== VIT_15s0021g01330 (Nucleoside diphosphate kinase) in Vitis vinifera ==

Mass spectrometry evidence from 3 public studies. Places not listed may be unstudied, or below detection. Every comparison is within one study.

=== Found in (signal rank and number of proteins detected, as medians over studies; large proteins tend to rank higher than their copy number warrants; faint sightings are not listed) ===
  leaf petiole  no. 10 of 3900 (1 study)
  leaf petiole (Vitis vinifera with Grapevine red blotch virus)  no. 15 of 4000 (1 study)
  berry mesocarp  no. 21 of 1400 (1 study)
  berry skin  no. 21 of 1000 (1 study)
  berry skin (Vitis vinifera with Vitis labrusca)  no. 19 of 820 (1 study)
  berry skin (Vitis vinifera with Vitis berlandieri with Vitis riparia)  no. 30 of 1000 (1 study)
  leaf (Vitis vinifera with Grapevine red blotch virus)  no. 98 of 3000 (1 study)
  young leaf (Vitis vinifera with Grapevine red blotch virus)  no. 92 of 2400 (1 study)
  young leaf  no. 94 of 2400 (1 study)
  leaf  no. 100 of 2900 (1 study)